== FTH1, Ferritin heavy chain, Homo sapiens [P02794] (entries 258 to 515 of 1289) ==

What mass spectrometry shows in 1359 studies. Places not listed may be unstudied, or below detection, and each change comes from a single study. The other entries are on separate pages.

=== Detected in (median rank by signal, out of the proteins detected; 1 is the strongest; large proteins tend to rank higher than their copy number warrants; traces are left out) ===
- endothelial colony forming cells	#1100 of 8300 (1 study)
- Purkinje cells	#680 of 3400 (1 study)
- esophagus	#610 of 2800 (4 studies, 120 to 1600)
- colon cancer cells	#910 of 6100 (1 study)
- liver spheroids	#900 of 5900 (1 study)
- bile	#530 of 2000 (2 studies, 520 to 550)
- ovarian carcinoma	#790 of 4400 (1 study)
- Huh7 cells (Homo sapiens with Dengue virus)	#510 of 1800 (1 study)
- bronchial epithelial cells	#720 of 3600 (2 studies, 680 to 760)
- Huh7 cells (Homo sapiens with Poliovirus)	#510 of 1800 (1 study)
- induced regulatory T cells	#710 of 3500 (1 study)
- germinal vesicle oocytes	#940 of 6000 (1 study)
- gastric tumor tissue immune cells	#490 of 1600 (1 study)
- brainstem organoids	#670 of 3000 (1 study)
- cardiac fibroblasts	#690 of 3200 (2 studies, 580 to 790)
- decidua	#530 of 1900 (1 study)
- bronchial epithelial cells (Homo sapiens with Severe acute respiratory syndrome coronavirus 2)	#890 of 5400 (1 study)
- patient-derived tumoroids	#990 of 6600 (1 study)
- imBMEP-A cells	#730 of 3500 (1 study)
- small airway	#640 of 2600 (1 study)
- infrarenal aorta	#600 of 2300 (1 study)
- pleura	#930 of 5500 (1 study)
- PNT1A cells	#910 of 5300 (1 study)
- pancreas	#750 of 3600 (6 studies, 440 to 1200)
- telencephalic organoids	#960 of 5900 (1 study)
- SaOS-2 cells	#1000 of 7000 (1 study)
- 22Rv1 cells	#910 of 5200 (7 studies, 560 to 4000)
- A549 cells (Homo sapiens with Influenza B virus)	#930 of 5300 (1 study)
- SW1990 cells	#1100 of 7000 (1 study)
- BEAS-2B cells	#910 of 5100 (2 studies, 890 to 940)
- articular cartilage	#780 of 3800 (2 studies, 230 to 1300)
- LM3 cells	#940 of 5300 (1 study)
- pancreatic neuroendocrine neoplasm	#1100 of 7000 (1 study)
- HK-2 cells (Homo sapiens with Severe acute respiratory syndrome coronavirus 2)	#850 of 4300 (1 study)
- Hs68 cells	#440 of 1200 (1 study)
- HPNE cells	#910 of 4900 (1 study)
- MD55A3 cells	#1100 of 7700 (1 study)
- TEX cells	#1100 of 6800 (1 study)
- lentoid bodies	#1200 of 8700 (1 study)
- Mast97 cells	#1200 of 8700 (1 study)
- epidermal keratinocytes	#720 of 2900 (3 studies, 290 to 1000)
- breast	#630 of 2300 (6 studies, 270 to 1600)
- hCMEC/D3 cells	#990 of 5500 (2 studies, 700 to 1300)
- intervertebral disc (Homo sapiens with Mycobacterium tuberculosis)	#500 of 1400 (1 study)
- urinary bladder	#740 of 3100 (2 studies, 560 to 920)
- U-87 MG cells	#960 of 5200 (4 studies, 590 to 1300)
- LS180 cells	#1400 of 11000 (1 study)
- Hep3B2.1-7 cells	#1100 of 6600 (1 study)
- aortic endothelial cells	#1100 of 6100 (2 studies, 210 to 1900)
- cerebrospinal fluid	#430 of 1000 (7 studies, 240 to 810)
- cultured adipocytes	#1100 of 6000 (1 study)
- B-ALL cells	#580 of 1800 (1 study)
- hepatocyte spheroids	#780 of 3200 (3 studies, 760 to 1100)
- activated CD4+ T cells	#820 of 3400 (1 study)
- astrocytes	#960 of 4800 (2 studies, 610 to 1300)
- kidney endothelial cells	#1300 of 8500 (1 study)
- SK-HEP-1 cells	#850 of 3600 (1 study)
- intestine	#680 of 2400 (2 studies, 580 to 790)
- amniotic fluid cells	#660 of 2200 (2 studies, 520 to 800)
- Hs 766T cells	#740 of 2700 (1 study)
- MDA-MB-435 cells	#640 of 2000 (1 study)
- H1944 cells	#730 of 2700 (1 study)
- exocrine pancreas	#1100 of 5800 (2 studies, 990 to 1200)
- K562 cells	#1100 of 6100 (17 studies, middle half 640 to 2400)
- rectal cancer	#900 of 4000 (1 study)
- MUTZ-3 cells	#920 of 4200 (1 study)
- AML cells	#1000 of 5400 (2 studies, 1000 to 1100)
- wound fluid	#390 of 750 (1 study)
- LNCaP cells	#1100 of 6000 (7 studies, 160 to 1900)
- SK-MEL-147 cells	#1300 of 8000 (1 study)
- gingival crevicular fluid (Homo sapiens with microbial community)	#710 of 2500 (1 study)
- intracellular in epithelial cells (Pseudomonas aeruginosa with Homo sapiens)	#940 of 4200 (1 study)
- sperm	#930 of 4000 (7 studies, 280 to 1200)
- MAST109 cells	#1400 of 8700 (1 study)
- epidermis	#730 of 2400 (2 studies, 230 to 1200)
- spinal cord	#420 of 820 (1 study)
- urine	#620 of 1700 (4 studies, 150 to 1500)
- bone marrow mesenchymal stem cells	#940 of 4000 (3 studies, 260 to 1100)
- CD8+ CAR-T cells	#1200 of 6400 (1 study)
- tonsil	#1000 of 5000 (1 study)
- OECM-1 cells	#1200 of 6700 (1 study)
- ARPE-19 cells	#1200 of 6600 (2 studies, 440 to 2000)
- UPMM2 cells	#820 of 3000 (1 study)
- nasal mucosa	#950 of 4000 (1 study)
- metastatic pancreatic ductal adenocarcinoma tumor	#1300 of 7000 (1 study)
- retina	#970 of 4100 (2 studies, 720 to 1200)
- vitreous humor	#360 of 560 (1 study)
- Ewing sarcoma cells	#1300 of 7300 (1 study)
- aqueous humor	#400 of 700 (3 studies, 270 to 930)
- outer foreskin	#370 of 600 (1 study)
- osteoblasts	#1300 of 7100 (1 study)
- kidney tubulointerstitium	#1300 of 6800 (1 study)
- duodenum	#560 of 1300 (2 studies, 470 to 640)
- BT-549 cells	#1200 of 5900 (4 studies, 230 to 2600)
- neural progenitor cells	#1200 of 6500 (4 studies, 870 to 2500)
- induced pluripotent stem cells	#1300 of 7500 (16 studies, middle half 1000 to 2100)
- Caki-2 cells	#890 of 3300 (1 study)
- urothelial tumor cells	#950 of 3700 (1 study)
- inner foreskin	#380 of 580 (1 study)
- LS1034 cells	#1400 of 7900 (1 study)
- MDA-MB-436 cells	#630 of 1600 (1 study)
- sensorimotor cortex	#900 of 3200 (1 study)
- ChiPS4 cells	#980 of 3900 (1 study)
- myotubes	#930 of 3500 (2 studies, 650 to 1200)
- OV231 cells	#1300 of 7200 (1 study)
- SK-OV-3 cells	#1100 of 4400 (2 studies, 930 to 1200)
- lung	#1000 of 4000 (8 studies, middle half 380 to 1200)
- cortical neurons	#750 of 2200 (1 study)
- lung endothelial cells	#1500 of 8500 (1 study)
- granulosa cells	#1000 of 4000 (4 studies, 320 to 1800)
- U251 cells	#1200 of 5400 (3 studies, 470 to 1600)
- RPTEC/TERT1 cells	#1000 of 4000 (1 study)
- H4 cells	#1200 of 5100 (1 study)
- PANC-1 and stellate cell co-culture	#780 of 2200 (1 study)
- iPSC-derived skeletal muscle cells	#570 of 1200 (1 study)
- coronary artery endothelial cells	#1100 of 4700 (3 studies, 820 to 1800)
- cerebellar white matter	#500 of 890 (1 study)
- liver endothelial cells	#1500 of 8400 (1 study)
- leukocytes	#500 of 880 (1 study)
- MNT-1 cells	#1300 of 5800 (2 studies, 1200 to 1300)
- HCT-15 cells	#1300 of 5900 (2 studies, 190 to 2400)
- intervertebral disc	#630 of 1400 (1 study)
- HepAD38 cells	#1100 of 4400 (1 study)
- Burkitt lymphoma tumor	#1200 of 4900 (1 study)
- blood neutrophils	#1000 of 3500 (8 studies, middle half 820 to 1400)
- SKOV3-IP1 cells	#1300 of 6300 (1 study)
- SK-N-BE(2) cells	#1400 of 6600 (2 studies, 1300 to 1500)
- induced hepatocytes	#1300 of 5900 (1 study)
- OKF6/TERT1 cells	#1100 of 4100 (1 study)
- endothelial cells	#1100 of 4300 (1 study)
- SK-N-BE(2) cells (Homo sapiens with Human alphaherpesvirus 3)	#1300 of 5600 (1 study)
- Huh7 cells	#1500 of 7200 (11 studies, middle half 830 to 1600)
- iPS cells	#1500 of 7100 (2 studies, 820 to 2100)
- 143B cells	#1200 of 4500 (1 study)
- cortical organoids	#1200 of 4800 (5 studies, 320 to 3000)
- WM239A cells	#1500 of 7200 (1 study)
- primary hepatocytes	#1000 of 3300 (2 studies, 930 to 1100)
- Huh7 cells (Homo sapiens with Zika virus)	#750 of 1800 (1 study)
- A431 cells	#1400 of 6200 (4 studies, 1100 to 4400)
- brain endothelial cells	#1600 of 8500 (1 study)
- brain microvascular endothelial cells	#1300 of 5100 (4 studies, 1000 to 2300)
- Hs 578T cells	#1400 of 5800 (1 study)
- intestinal organoid monolayers (Homo sapiens with microbial community)	#1400 of 6300 (1 study)
- SD-1 cells	#1400 of 5700 (1 study)
- iPSC-derived astrocytes	#1500 of 6800 (4 studies, 400 to 3000)
- Ewing sarcoma xenograft tumors (Homo sapiens with Mus musculus)	#1400 of 5600 (1 study)
- iPSC-derived cardiomyocytes	#1400 of 6200 (5 studies, 970 to 3100)
- tear fluid	#1000 of 3000 (5 studies, 750 to 1700)
- WM-266-4 cells	#910 of 2500 (1 study)
- H460 cells	#1500 of 6500 (1 study)
- jejunal enterocytes	#1400 of 6200 (1 study)
- EBC-1 cells	#1300 of 5000 (2 studies, 680 to 1900)
- H441 cells	#1600 of 7600 (3 studies, 1200 to 2000)
- NCI-H1975 cells	#1400 of 5500 (2 studies, 1200 to 1500)
- midbrain organoids	#1200 of 4400 (2 studies, 800 to 1700)
- bile duct	#980 of 2800 (2 studies, 370 to 1600)
- HaCaT cells	#1200 of 3900 (7 studies, 390 to 4000)
- colon mucosa	#1300 of 4600 (2 studies, 710 to 1800)
- middle temporal gyrus	#1100 of 3200 (1 study)
- Panc-1 cells	#1400 of 5900 (7 studies, 940 to 2200)
- HUVEC	#1500 of 6500 (5 studies, 590 to 2500)
- dorsolateral prefrontal cortex	#1000 of 2800 (1 study)
- C1R cells	#910 of 2200 (1 study)
- LNCaP AI cells	#1600 of 6700 (1 study)
- VL-17A cells	#1500 of 6100 (1 study)
- chorionic villi	#760 of 1500 (1 study)
- MIA PaCa-2 cells	#1500 of 6100 (8 studies, middle half 730 to 1900)
- cardiac endothelial cells	#1800 of 8400 (1 study)
- BLM cells	#1700 of 7700 (1 study)
- A549 cells (Homo sapiens with Influenza A virus)	#1700 of 7100 (4 studies, 820 to 5200)
- cerebral organoids	#1500 of 5700 (8 studies, middle half 1400 to 1800)
- DKFZ-BT66 cells	#1500 of 5700 (1 study)
- subplate	#570 of 830 (1 study)
- circulating osteoprogenitor cells	#1100 of 2900 (1 study)
- OMM2.5 cells	#1200 of 3400 (1 study)
- gastric tumor tissue	#770 of 1500 (1 study)
- COR-L24 cells	#1800 of 8500 (1 study)
- HMEC-1 cells	#1200 of 3300 (1 study)
- MCF-7 cells	#1500 of 5700 (20 studies, middle half 1100 to 2000)
- pancreatic cancer cell lines	#1200 of 3500 (1 study)
- pluripotent stem cells	#1500 of 5600 (1 study)
- OE33 cells	#1400 of 4600 (2 studies, 1200 to 1500)
- iPSC-derived retinal pigment epithelium	#1700 of 7600 (1 study)
- A375 cells	#1600 of 6000 (11 studies, middle half 1100 to 3300)
- testis	#1300 of 3900 (2 studies, 1200 to 1300)
- uterosacral ligament	#600 of 870 (1 study)
- KCNR cells	#1900 of 8700 (1 study)
- embryonic stem cells	#1700 of 7100 (6 studies, 910 to 2800)
- T2 cells	#1400 of 4700 (1 study)
- blood	#920 of 2100 (2 studies, 470 to 1400)
- pluripotent stem cell-derived neurons	#1300 of 4100 (1 study)
- iPSC-derived cardiac cells	#1700 of 6800 (1 study)
- organotypic epidermis	#1700 of 6700 (1 study)
- hippocampal graft (Homo sapiens with Mus musculus)	#1800 of 7600 (1 study)
- MDA-MB-231 cells	#1400 of 4700 (27 studies, middle half 840 to 2000)
- MOLT-4 cells	#1600 of 6100 (1 study)
- bone marrow mesenchymal progenitor cells	#1200 of 3500 (1 study)
- HepaRG cells	#880 of 1800 (1 study)
- iPSC-derived midbrain progenitor cells	#1700 of 6700 (1 study)
- N/TERT keratinocytes	#1400 of 4700 (1 study)
- AC16 cells	#1700 of 6500 (2 studies, 560 to 2800)
- H1792 cells	#1100 of 2900 (1 study)
- SiHa cells (Homo sapiens with Human papillomavirus type 16)	#1300 of 3900 (1 study)
- urothelial tumoroids	#1300 of 3800 (1 study)
- skin-derived mast cells	#1400 of 4100 (1 study)
- NCI-H2030 cells	#1600 of 5600 (2 studies, 320 to 2900)
- EA.hy926 cells	#1900 of 7900 (2 studies, 1200 to 2600)
- A549-ACE2 cells	#1600 of 5400 (2 studies, 920 to 2200)
- myoblasts	#1100 of 2700 (2 studies, 720 to 1500)
- HPDE cells	#1100 of 2500 (1 study)
- fibroblasts	#1600 of 5700 (6 studies, 1300 to 2900)
- platelets	#1200 of 3300 (4 studies, 260 to 1500)
- cancer cell lines	#1800 of 6900 (2 studies, 1500 to 2100)
- prostate cancer cells	#2000 of 8400 (2 studies, 1600 to 2400)
- colorectal adenoma	#1600 of 5200 (2 studies, 1400 to 1800)
- fibroblasts (Homo sapiens with Human betaherpesvirus 5)	#1800 of 6900 (1 study)
- neutrophils	#1200 of 2900 (5 studies, 660 to 1300)
- tumor interstitial fluid	#1000 of 2200 (1 study)
- HepG2 cells	#1800 of 7000 (14 studies, middle half 850 to 2400)
- NCI-H1568 cells	#1900 of 7200 (1 study)
- NB4 cells	#1500 of 4900 (2 studies, 1500 to 1600)
- esophageal epithelium	#1100 of 2500 (1 study)
- CD8+ T cell clones	#1200 of 2800 (1 study)
- C3A cells	#1300 of 3400 (1 study)
- NCI-H292 cells	#1000 of 2000 (1 study)
- diffuse intrinsic pontine glioma cells	#1100 of 2600 (1 study)
- Caki-1 cells	#1300 of 3400 (1 study)
- AGS cells	#1600 of 5300 (3 studies, 1200 to 3100)
- PeTa cells	#1400 of 3700 (1 study)
- SW620 cells	#1800 of 6700 (4 studies, 1400 to 2900)
- carotid artery	#1000 of 2200 (1 study)
- HAP1 cells	#1900 of 7100 (10 studies, middle half 1500 to 3000)
- SF188 cells	#1200 of 2800 (1 study)
- SET-2 cells	#1700 of 5900 (1 study)
- naive pluripotent stem cells	#1500 of 4300 (1 study)
- T47D cells	#1400 of 3700 (4 studies, 800 to 4100)
- SUIT-2 cells	#1100 of 2500 (1 study)
- OMM2.3 cells	#1300 of 3300 (1 study)
- CD4+ CAR-T cells	#1700 of 5100 (1 study)
- iPSC-derived cardiomyocyte differentiation culture	#1500 of 4400 (1 study)
- A1847 cells	#1500 of 4400 (1 study)
- Huh7 xenograft tumor (Homo sapiens with Mus musculus)	#1500 of 4400 (1 study)
- T-REx-293 cells	#2200 of 8900 (1 study)
- JSQ-3 cells	#1300 of 3300 (1 study)
- kidney organoids	#1500 of 3800 (2 studies, 690 to 2200)
- mammary epithelial and breast cancer cell lines	#1500 of 4300 (1 study)
- iPSC-derived neuronal cells	#2100 of 7600 (1 study)
- Huh7 cells (Homo sapiens with Severe acute respiratory syndrome coronavirus 2)	#1800 of 5900 (2 studies, 1500 to 2100)
- MCF10A cells	#1600 of 4900 (8 studies, middle half 910 to 2100)
- blood outgrowth endothelial cells	#2200 of 8300 (1 study)
- thoracic aorta	#2000 of 6800 (1 study)
- PC-3 and PC-3M cells	#1200 of 2600 (1 study)
- pancreatic stellate cells	#1200 of 2600 (2 studies, 310 to 2100)
- WaGa cells (Homo sapiens with Merkel cell polyomavirus)	#1500 of 4200 (1 study)
- ERα-CALUX cells	#1600 of 4700 (1 study)
- T cells	#1500 of 3700 (4 studies, 1200 to 1900)
- liver microtissues	#870 of 1300 (1 study)
- hematopoietic stem cells	#1400 of 3500 (1 study)